Blautia coccoides spent culture medium compared with uninoculated broth in anaerobic culture

Blautia coccoides is a strictly anaerobic, Gram-positive gut bacterium of the family Lachnospiraceae; the strain used here was isolated from the mouse intestine. It was grown anaerobically in modified brain heart infusion broth, supplemented with cysteine, sulfide, hemin, menadione and mucin, until early plateau phase. The cell-free supernatant was then extracted with methanol and compared with sterile medium processed the same way, using targeted HILIC LC-MS in negative mode against a library of authentic standards. Metabolites that rise were released or produced by the bacterium, and those that fall were taken up or broken down.

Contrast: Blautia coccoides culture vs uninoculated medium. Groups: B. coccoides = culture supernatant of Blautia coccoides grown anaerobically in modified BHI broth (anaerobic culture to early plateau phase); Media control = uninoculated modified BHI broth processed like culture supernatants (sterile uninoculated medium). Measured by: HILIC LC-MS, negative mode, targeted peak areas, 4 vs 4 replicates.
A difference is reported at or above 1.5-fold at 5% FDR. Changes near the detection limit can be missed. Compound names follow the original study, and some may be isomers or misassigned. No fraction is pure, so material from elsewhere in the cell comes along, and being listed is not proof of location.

Of 109 compounds tested, 18 were higher and 18 lower in “B. coccoides” than in “Media control”.

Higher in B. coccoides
metabolite	factor
Glutamine	84-fold
Glutathione	57-fold
Urocanic acid	41-fold
Ribose	33-fold
N-Acetylcysteine	32-fold
Dihydroorotic acid	23-fold
Cysteine	13-fold
N-Methyl-D-aspartic acid	12-fold
IMP	7.8-fold
Succinic acid	5.3-fold
N-Acetylaspartic acid	4.2-fold
AMP	3.6-fold
Fumaric acid	3.6-fold
Thymine	2.6-fold
Deoxyuridine	2.1-fold
6-Hydroxynicotinic acid	1.7-fold
dTMP	1.6-fold

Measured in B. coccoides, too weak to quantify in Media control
molecule	replicates detected
NAD+	4/4

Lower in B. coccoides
metabolite	factor
Guanine	220-fold
Histidine	50-fold
Ketoleucine	24-fold
Adenosine	23-fold
4-Hydroxybenzaldehyde	21-fold
Guanosine	17-fold
3-Methyl-2-oxovaleric acid	12-fold
Ferulic acid	12-fold
Asparagine	5.6-fold
Hypoxanthine	5.4-fold
Cytidine	4.1-fold
Maleamic acid	3.3-fold
Orotic acid	2.6-fold
Indoxyl sulfate	2.4-fold
Hippuric acid	2.1-fold
Uric acid	1.9-fold
Carnosine	1.9-fold
Pterin	1.6-fold

Histidine falls while urocanic acid rises, which fits breakdown of histidine by histidine ammonia-lyase. Purine nucleosides and bases (guanine, guanosine, adenosine, hypoxanthine) are depleted while ribose accumulates, consistent with nucleoside cleavage and salvage, and the branched-chain keto acids ketoleucine and 3-methyl-2-oxovaleric acid are also consumed. Supernatants reflect net uptake and release, and some intracellular metabolites such as NAD+ and glutathione may come from lysed cells.